Title: APLP2 Amyloid beta precursor like protein 2 in Sus scrofa

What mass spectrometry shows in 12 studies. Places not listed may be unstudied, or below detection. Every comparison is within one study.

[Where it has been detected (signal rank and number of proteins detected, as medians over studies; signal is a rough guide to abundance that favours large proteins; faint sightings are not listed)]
- IPEC-J2 cells: no. 220 of 2000 (1 study)
- cerebrospinal fluid: no. 140 of 740 (1 study)
- IPEC-J2 cells (Sus scrofa with Salmonella enterica): no. 280 of 2100 (1 study)
- anterior pituitary cells: no. 700 of 6400 (1 study)
- pancreatic ductal organoids: no. 1800 of 8300 (1 study)
- proximal colon: no. 1800 of 3500 (1 study)
- cerebral cortex: no. 2300 of 4600 (1 study)
- lung: no. 2500 of 4600 (1 study)
- left atrium: no. 3000 of 5200 (1 study)
- endometrium: no. 3200 of 5100 (1 study)
- caudate nucleus: no. 3300 of 5100 (1 study)
- right atrium: no. 3400 of 5200 (1 study)
- lung: no. 4000 of 6100 (1 study)
- pancreas: no. 4300 of 6900 (1 study)

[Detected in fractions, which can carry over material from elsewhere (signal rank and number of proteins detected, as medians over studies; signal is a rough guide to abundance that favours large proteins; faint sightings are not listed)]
- seminal plasma, extracellular vesicles: no. 200 of 1200 (1 study)
- gastric parietal cells, tubulovesicles: no. 450 of 2400 (1 study)
- gastric parietal cells, stimulation-associated vesicles: no. 640 of 2400 (1 study)